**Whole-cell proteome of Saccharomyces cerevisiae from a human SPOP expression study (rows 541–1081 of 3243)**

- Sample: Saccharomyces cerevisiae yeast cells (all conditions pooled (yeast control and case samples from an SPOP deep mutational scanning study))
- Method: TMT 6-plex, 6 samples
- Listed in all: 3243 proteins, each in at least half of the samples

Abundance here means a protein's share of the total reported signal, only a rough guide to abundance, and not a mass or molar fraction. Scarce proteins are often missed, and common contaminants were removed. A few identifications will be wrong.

YKR018C [P36114]: 0.038%; SRP72 [P38688]: 0.037%; RPN11 [P43588]: 0.037%; YMR099C [Q03161]: 0.037%; MYO2 [P19524]: 0.037%; GRE2 [Q12068]: 0.037%; AMS1 [P22855]: 0.037%; CDC37 [P06101]: 0.037%; MTR4 [P47047]: 0.037%; GLY1 [P37303]: 0.037%; RPA135 [P22138]: 0.037%; UTP22 [P53254]: 0.037%; REE1 [P40893]: 0.037%; PDX3 [P38075]: 0.036%; YPL225W [Q08971]: 0.036%; RBG2 [P53295]: 0.036%; SLA2 [P33338]: 0.036%; YGR054W [P53235]: 0.036%; GCY1 [P14065]: 0.036%; SUI3 [P09064]: 0.036%; TMA7 [Q3E764]: 0.036%; URA6 [P15700]: 0.036%; URB1 [P34241]: 0.036%; IMD4 [P50094]: 0.036%; SEY1 [Q99287]: 0.035%; BEM2 [P39960]: 0.035%.
HHO1 [P53551]: 0.035%; RQC2 [Q12532]: 0.035%; ISW1 [P38144]: 0.035%; RPS0B [P46654]: 0.035%; UGA1 [P17649]: 0.035%; TMA108 [P40462]: 0.035%; NOG1 [Q02892]: 0.035%; RPB5 [P20434]: 0.035%; ARC35 [P53731]: 0.034%; PRE5 [P40302]: 0.034%; NAP1 [P25293]: 0.034%; CDC33 [P07260]: 0.034%; IKI3 [Q06706]: 0.034%; YER156C [P40093]: 0.034%; ARP3 [P47117]: 0.034%; YMR315W [Q04869]: 0.034%; KRE33 [P53914]: 0.034%; MCK1 [P21965]: 0.034%; MET10 [P39692]: 0.034%; MMF1 [P40185]: 0.034%; AMD1 [P15274]: 0.033%; ERV25 [P54837]: 0.033%; DPL1 [Q05567]: 0.033%; ENT3 [P47160]: 0.033%; CRP1 [P38845]: 0.033%; UFD2 [P54860]: 0.033%.
DHH1 [P39517]: 0.033%; SNQ2 [P32568]: 0.033%; PRE10 [P21242]: 0.033%; RRP3 [P38712]: 0.033%; SEC4 [P07560]: 0.033%; CAJ1 [P39101]: 0.033%; CUB1 [Q08977]: 0.033%; MET5 [P47169]: 0.033%; POL30 [P15873]: 0.033%; ERG27 [Q12452]: 0.033%; RPN6 [Q12377]: 0.033%; TCB1 [Q12466]: 0.032%; APE3 [P37302]: 0.032%; ARO9 [P38840]: 0.032%; RHO1 [P06780]: 0.032%; SOD1 [P00445]: 0.032%; HMO1 [Q03973]: 0.032%; POB3 [Q04636]: 0.032%; ALD3 [P54114]: 0.032%; YPT31 [P38555]: 0.032%; SER33 [P40510]: 0.031%; GGA2 [P38817]: 0.031%; BLM10 [P43583]: 0.031%; HXT3 [P32466]: 0.031%; UBP2 [Q01476]: 0.031%; GPD2 [P41911]: 0.031%.
RPN3 [P40016]: 0.031%; RPL29 [P05747]: 0.031%; OAC1 [P32332]: 0.031%; SPE3 [Q12074]: 0.031%; SHE10 [P53075]: 0.031%; DOP1 [Q03921]: 0.03%; SEC16 [P48415]: 0.03%; PRX1 [P34227]: 0.03%; MIR1 [P23641]: 0.03%; HHT1 [P61830]: 0.03%; YPR148C [Q06523]: 0.03%; PAT1 [P25644]: 0.03%; MCM4 [P30665]: 0.03%; STE24 [P47154]: 0.03%; ERP1 [Q05359]: 0.03%; CDC10 [P25342]: 0.03%; NOP2 [P40991]: 0.03%; TPA1 [P40032]: 0.03%; OSH7 [P38755]: 0.03%; NOG2 [P53742]: 0.03%; POL5 [P39985]: 0.03%; SKI2 [P35207]: 0.03%; MRT4 [P33201]: 0.03%; SDS22 [P36047]: 0.029%; SEC61 [P32915]: 0.029%; CYC7 [P00045]: 0.029%.
GOR1 [P53839]: 0.029%; URA4 [P20051]: 0.029%; PRE4 [P30657]: 0.029%; DNM1 [P54861]: 0.029%; VAC8 [P39968]: 0.029%; RVS167 [P39743]: 0.029%; TOP1 [P04786]: 0.029%; YLR179C [Q06252]: 0.029%; STO1 [P34160]: 0.029%; PUS7 [Q08647]: 0.029%; RTN1 [Q04947]: 0.029%; RIX7 [Q07844]: 0.029%; PPX1 [P38698]: 0.029%; EBP2 [P36049]: 0.028%; TIM50 [Q02776]: 0.028%; ERO1 [Q03103]: 0.028%; GSY2 [P27472]: 0.028%; CKA2 [P19454]: 0.028%; MYO5 [Q04439]: 0.028%; RBG1 [P39729]: 0.028%; MEX67 [Q99257]: 0.028%; HEM15 [P16622]: 0.028%; MGE1 [P38523]: 0.028%; NOP13 [P53883]: 0.028%; RDI1 [Q12434]: 0.028%; EMC1 [P25574]: 0.028%.
TCB2 [P48231]: 0.028%; PMT2 [P31382]: 0.028%; KGD2 [P19262]: 0.028%; GGC1 [P38988]: 0.028%; HEK2 [P38199]: 0.028%; RPL42A [P0CX27]: 0.028%; KTR1 [P27810]: 0.028%; CPR3 [P25719]: 0.028%; NUG1 [P40010]: 0.028%; MSH2 [P25847]: 0.027%; HBN1 [Q96VH4]: 0.027%; MET22 [P32179]: 0.027%; AIP1 [P46680]: 0.027%; TUM1 [Q08686]: 0.027%; CHD1 [P32657]: 0.027%; BNA3 [P47039]: 0.027%; THR1 [P17423]: 0.027%; BMS1 [Q08965]: 0.027%; YGR130C [P53278]: 0.027%; RPS27A [P35997]: 0.027%; CIC1 [P38779]: 0.027%; PDR12 [Q02785]: 0.027%; SEC13 [Q04491]: 0.027%; HSP42 [Q12329]: 0.027%; LAP2 [Q10740]: 0.027%; SPN1 [Q06505]: 0.027%.
RPO31 [P04051]: 0.027%; PGA3 [Q12746]: 0.027%; IML2 [P47031]: 0.027%; YET3 [Q07451]: 0.027%; STE23 [Q06010]: 0.026%; RSA4 [P25382]: 0.026%; EMC2 [P47133]: 0.026%; GLC3 [P32775]: 0.026%; PWP2 [P25635]: 0.026%; PUT2 [P07275]: 0.026%; CIR2 [Q08822]: 0.026%; PRO3 [P32263]: 0.026%; BAT2 [P47176]: 0.026%; GDH2 [P33327]: 0.026%; RET2 [P43621]: 0.026%; VPS21 [P36017]: 0.026%; SRP68 [P38687]: 0.026%; ERB1 [Q04660]: 0.026%; SSH1 [P38353]: 0.026%; DBP10 [Q12389]: 0.026%; YMR090W [Q04304]: 0.026%; PDX1 [P16451]: 0.026%; ARO7 [P32178]: 0.026%; EMW1 [P42842]: 0.025%; DEF1 [P35732]: 0.025%; ENP1 [P38333]: 0.025%.
NIC96 [P34077]: 0.025%; NOP9 [P47077]: 0.025%; THI20 [Q08224]: 0.025%; YLR419W [Q06698]: 0.025%; SDS24 [P38314]: 0.025%; RRP9 [Q06506]: 0.025%; SHB17 [P36136]: 0.025%; DST1 [P07273]: 0.025%; AIM17 [P23180]: 0.025%; DOT5 [P40553]: 0.025%; DIP2 [Q12220]: 0.025%; FOL2 [P51601]: 0.025%; YGP1 [P38616]: 0.025%; POM152 [P39685]: 0.025%; DIS3 [Q08162]: 0.025%; RFC2 [P40348]: 0.025%; NOP12 [Q08208]: 0.025%; NUP57 [P48837]: 0.025%; CCS1 [P40202]: 0.025%; HSP31 [Q04432]: 0.025%; PUS1 [Q12211]: 0.025%; ERG5 [P54781]: 0.024%; TFS1 [P14306]: 0.024%; LSG1 [P53145]: 0.024%; MDM38 [Q08179]: 0.024%; PMT1 [P33775]: 0.024%.
TRM3 [Q07527]: 0.024%; SUR2 [P38992]: 0.024%; MEF1 [P25039]: 0.024%; CRH1 [P53301]: 0.024%; NAN1 [Q02931]: 0.024%; CTP1 [P38152]: 0.024%; RPC40 [P07703]: 0.024%; TCD2 [P36101]: 0.024%; NOP14 [Q99207]: 0.024%; PUP3 [P25451]: 0.024%; NCL1 [P38205]: 0.024%; STH1 [P32597]: 0.024%; ARE2 [P53629]: 0.024%; MAK21 [Q12176]: 0.024%; MCR1 [P36060]: 0.024%; LHP1 [P33399]: 0.024%; GEA2 [P39993]: 0.024%; BDH1 [P39714]: 0.024%; SHS1 [Q07657]: 0.024%; YBR056W [P38081]: 0.024%; NAM7 [P30771]: 0.024%; CYB2 [P00175]: 0.024%; YNR034W-A [Q3E841]: 0.024%; SOL1 [P50278]: 0.024%; YNK1 [P36010]: 0.023%; SFM1 [Q12314]: 0.023%.
HFD1 [Q04458]: 0.023%; TUB1 [P09733]: 0.023%; HYR1 [P40581]: 0.023%; ARC18 [Q05933]: 0.023%; NPL6 [P32832]: 0.023%; TSA2 [Q04120]: 0.023%; CYR1 [P08678]: 0.023%; RFC4 [P40339]: 0.023%; URA8 [P38627]: 0.023%; SEC31 [P38968]: 0.023%; TMA22 [P47089]: 0.023%; PHO81 [P17442]: 0.023%; VMA8 [P32610]: 0.023%; OM45 [P16547]: 0.023%; PAN5 [P38787]: 0.023%; LEC1 [Q06839]: 0.023%; PRS1 [P32895]: 0.023%; PEP1 [P32319]: 0.023%; CPS1 [P27614]: 0.023%; MAP2 [P38174]: 0.023%; WBP1 [P33767]: 0.023%; RIB4 [P50861]: 0.023%; CNA1 [P23287]: 0.023%; YET1 [P35723]: 0.023%; EMP47 [P43555]: 0.023%; EDE1 [P34216]: 0.023%.
LIA1 [P47120]: 0.023%; YTA12 [P40341]: 0.023%; APL2 [P36000]: 0.023%; RRP14 [P36080]: 0.023%; NUP170 [P38181]: 0.023%; MDJ1 [P35191]: 0.022%; SRP54 [P20424]: 0.022%; RSC8 [P43609]: 0.022%; NUP192 [P47054]: 0.022%; RCK2 [P38623]: 0.022%; STT4 [P37297]: 0.022%; INP53 [Q12271]: 0.022%; DAK2 [P43550]: 0.022%; FRA1 [Q07825]: 0.022%; NOP10 [Q6Q547]: 0.022%; CIR1 [P42940]: 0.022%; SOR1 [P35497]: 0.022%; EHT1 [P38295]: 0.022%; RIA1 [P53893]: 0.022%; UBP15 [P50101]: 0.022%; FMP27 [Q06179]: 0.022%; SSB1 [P11484]: 0.022%; TPS3 [P38426]: 0.022%; PMR1 [P13586]: 0.022%; UBR1 [P19812]: 0.022%; ARX1 [Q03862]: 0.022%.
YFR006W [P43590]: 0.022%; NHP2 [P32495]: 0.022%; PNO1 [Q99216]: 0.022%; COY1 [P34237]: 0.022%; MDM20 [Q12387]: 0.022%; PWP1 [P21304]: 0.022%; MAS2 [P11914]: 0.022%; CSE1 [P33307]: 0.022%; ERG8 [P24521]: 0.022%; VPS5 [Q92331]: 0.021%; ECM16 [Q04217]: 0.021%; RFC1 [P38630]: 0.021%; ALO1 [P54783]: 0.021%; HRI1 [Q05905]: 0.021%; YLR225C [Q05948]: 0.021%; RAS2 [P01120]: 0.021%; YPT52 [P36018]: 0.021%; SRM1 [P21827]: 0.021%; SLA1 [P32790]: 0.021%; PHO13 [P19881]: 0.021%; FPR1 [P20081]: 0.021%; KRE2 [P27809]: 0.021%; ARG5,6 [Q01217]: 0.021%; MET3 [P08536]: 0.021%; NUP159 [P40477]: 0.021%; TSR1 [Q07381]: 0.021%.
DRS1 [P32892]: 0.021%; MSC1 [Q03104]: 0.021%; ZTA1 [P38230]: 0.021%; SMC3 [P47037]: 0.021%; SEC62 [P21825]: 0.021%; STT3 [P39007]: 0.021%; RRP1 [P35178]: 0.021%; TOM71 [P38825]: 0.021%; ARI1 [P53111]: 0.021%; RIB5 [P38145]: 0.021%; NMD2 [P38798]: 0.021%; ETR1 [P38071]: 0.021%; OSH2 [Q12451]: 0.021%; SFA1 [P32771]: 0.02%; MRP8 [P35719]: 0.02%; RTG2 [P32608]: 0.02%; SMT3 [Q12306]: 0.02%; GDB1 [Q06625]: 0.02%; MET7 [Q08645]: 0.02%; SSQ1 [Q05931]: 0.02%; TOM20 [P35180]: 0.02%; MRI1 [Q06489]: 0.02%; RKI1 [Q12189]: 0.02%; DBP9 [Q06218]: 0.02%; CAB2 [P40506]: 0.02%; TRM1 [P15565]: 0.02%.
PRS5 [Q12265]: 0.02%; MRD1 [Q06106]: 0.02%; SLY1 [P22213]: 0.02%; ISN1 [Q99312]: 0.02%; YKL033W-A [Q86ZR7]: 0.02%; SKI3 [P17883]: 0.02%; ERG4 [P25340]: 0.02%; UTP6 [Q02354]: 0.02%; RKR1 [Q04781]: 0.02%; CBP3 [P21560]: 0.02%; GET4 [Q12125]: 0.02%; HGH1 [P48362]: 0.02%; IMP4 [P53941]: 0.02%; SCS2 [P40075]: 0.02%; SER2 [P42941]: 0.02%; POL2 [P21951]: 0.019%; MPD1 [Q12404]: 0.019%; ATP5 [P09457]: 0.019%; PRE6 [P40303]: 0.019%; GDE1 [Q02979]: 0.019%; GTT1 [P40582]: 0.019%; PDS5 [Q04264]: 0.019%; PYC1 [P11154]: 0.019%; SUB1 [P54000]: 0.019%; MCM2 [P29469]: 0.019%; DTD1 [Q07648]: 0.019%.
ERG3 [P32353]: 0.019%; NMT1 [P14743]: 0.019%; NUP157 [P40064]: 0.019%; IMD2 [P38697]: 0.019%; YIL108W [P40483]: 0.019%; UFD4 [P33202]: 0.019%; ARC15 [P40518]: 0.019%; PSE1 [P32337]: 0.019%; PDR17 [P53844]: 0.019%; GGA1 [Q06336]: 0.019%; NOP4 [P37838]: 0.019%; SEC65 [P29478]: 0.019%; RPS30B [P0CX34]: 0.018%; PUB1 [P32588]: 0.018%; GCD7 [P32502]: 0.018%; VTI1 [Q04338]: 0.018%; YMR178W [Q03219]: 0.018%; MSS51 [P32335]: 0.018%; AIM41 [Q12032]: 0.018%; MCM7 [P38132]: 0.018%; SIN4 [P32259]: 0.018%; PGM1 [P33401]: 0.018%; NUP82 [P40368]: 0.018%; SGT1 [Q08446]: 0.018%; VPS74 [Q06385]: 0.018%; RSN1 [Q03516]: 0.018%.
NUP133 [P36161]: 0.018%; MRN1 [Q08925]: 0.018%; LCB2 [P40970]: 0.018%; FSF1 [Q12029]: 0.018%; RTS1 [P38903]: 0.018%; RPA34 [P47006]: 0.018%; VPS4 [P52917]: 0.018%; RPL36A [P05745]: 0.018%; MCM5 [P29496]: 0.018%; LEU9 [Q12166]: 0.018%; SFH5 [P47008]: 0.018%; SOL3 [P38858]: 0.018%; USO1 [P25386]: 0.018%; PRE3 [P38624]: 0.018%; SPB1 [P25582]: 0.018%; YHM2 [Q04013]: 0.018%; NUP2 [P32499]: 0.018%; SNC2 [P33328]: 0.018%; MLP1 [Q02455]: 0.018%; MNN9 [P39107]: 0.018%; NIT3 [P49954]: 0.018%; DOA1 [P36037]: 0.018%; SVF1 [Q05515]: 0.018%; HSP150 [P32478]: 0.018%; CTT1 [P06115]: 0.018%; SAM4 [Q08985]: 0.018%.
TAF5 [P38129]: 0.018%; TY2B-LR1 [P0C2J3]: 0.018%; SEC3 [P33332]: 0.018%; CSR1 [Q06705]: 0.018%; RRP12 [Q12754]: 0.018%; PYK2 [P52489]: 0.018%; NMD3 [P38861]: 0.018%; IST2 [P38250]: 0.018%; UBC1 [P21734]: 0.018%; ARP9 [Q05123]: 0.018%; RLP7 [P40693]: 0.018%; UTP8 [P53276]: 0.017%; PAN6 [P40459]: 0.017%; GSH1 [P32477]: 0.017%; NPA3 [P47122]: 0.017%; TMA64 [Q04600]: 0.017%; PCM1 [P38628]: 0.017%; ARP5 [P53946]: 0.017%; MON2 [P48563]: 0.017%; PRO1 [P32264]: 0.017%; FUN30 [P31380]: 0.017%; MNP1 [P53163]: 0.017%; HCA4 [P20448]: 0.017%; HLJ1 [P48353]: 0.017%; KEL1 [P38853]: 0.017%; ASK10 [P48361]: 0.017%.
PST2 [Q12335]: 0.017%; ELP3 [Q02908]: 0.017%; MTC1 [P47018]: 0.017%; HBS1 [P32769]: 0.017%; NOP53 [Q12080]: 0.017%; DOG1 [P38774]: 0.017%; TMA46 [Q12000]: 0.017%; ILV6 [P25605]: 0.017%; ERG2 [P32352]: 0.017%; CYM1 [P32898]: 0.017%; NIP7 [Q08962]: 0.017%; SOD2 [P00447]: 0.017%; BRE1 [Q07457]: 0.017%; UTP25 [P40498]: 0.017%; ECM33 [P38248]: 0.017%; ELP2 [P42935]: 0.017%; PAP1 [P29468]: 0.017%; TIF34 [P40217]: 0.017%; EMG1 [Q06287]: 0.017%; SOP4 [P39543]: 0.017%; SNF1 [P06782]: 0.017%; TMT1 [P32643]: 0.017%; ADE8 [P04161]: 0.017%; ZPR1 [P53303]: 0.017%; TUP1 [P16649]: 0.017%; SWH1 [P35845]: 0.017%.
HSE1 [P38753]: 0.017%; YPK1 [P12688]: 0.017%; MSS116 [P15424]: 0.017%; YME1 [P32795]: 0.017%; YPT6 [Q99260]: 0.017%; DCP2 [P53550]: 0.017%; SUC2 [P00724]: 0.017%; RPS29A [P41057]: 0.017%; UBP3 [Q01477]: 0.017%; FAT1 [P38225]: 0.016%; MVP1 [P40959]: 0.016%; YCK2 [P23292]: 0.016%; MAK11 [P20484]: 0.016%; CPA1 [P07258]: 0.016%; NUP188 [P52593]: 0.016%; NIF3 [P53081]: 0.016%; PUS4 [P48567]: 0.016%; DIC1 [Q06143]: 0.016%; PHO86 [P46956]: 0.016%; DOM34 [P33309]: 0.016%; END3 [P39013]: 0.016%; TRM732 [Q03496]: 0.016%; PEP4 [P07267]: 0.016%; PGA2 [P53903]: 0.016%; CDC21 [P06785]: 0.016%; YJU3 [P28321]: 0.016%.
SEC8 [P32855]: 0.016%; DUS3 [Q06053]: 0.016%; NFS1 [P25374]: 0.016%; PET10 [P36139]: 0.016%; TED1 [P40533]: 0.016%; SET2 [P46995]: 0.016%; OSH6 [Q02201]: 0.016%; IMA1 [P53051]: 0.016%; AFG2 [P32794]: 0.016%; CET1 [O13297]: 0.016%; TAF6 [P53040]: 0.016%; RAT1 [Q02792]: 0.016%; PRE2 [P30656]: 0.016%; VPS45 [P38932]: 0.016%; APL6 [P46682]: 0.016%; SIS2 [P36024]: 0.016%; FMP41 [P53889]: 0.016%; THO2 [P53552]: 0.016%; NVJ2 [Q06833]: 0.016%; PHO11 [P35842]: 0.016%; ADP1 [P25371]: 0.016%; DLD1 [P32891]: 0.016%; MLC1 [P53141]: 0.016%; RCL1 [Q08096]: 0.016%; BDF1 [P35817]: 0.016%; VPS30 [Q02948]: 0.016%.
RNR3 [P21672]: 0.016%; RRF1 [P38771]: 0.016%; ODC2 [Q99297]: 0.016%; HEM14 [P40012]: 0.015%; FSH3 [Q99369]: 0.015%; SSO2 [P39926]: 0.015%; DPB4 [Q04603]: 0.015%; SNU114 [P36048]: 0.015%; HEM2 [P05373]: 0.015%; RIO2 [P40160]: 0.015%; URE2 [P23202]: 0.015%; ATP11 [P32453]: 0.015%; UFD1 [P53044]: 0.015%; TIF11 [P38912]: 0.015%; YSA1 [Q01976]: 0.015%; UTP15 [Q04305]: 0.015%; RAD50 [P12753]: 0.015%; RTT10 [Q08924]: 0.015%; TSC13 [Q99190]: 0.015%; CYB5 [P40312]: 0.015%; UTP23 [Q12339]: 0.015%.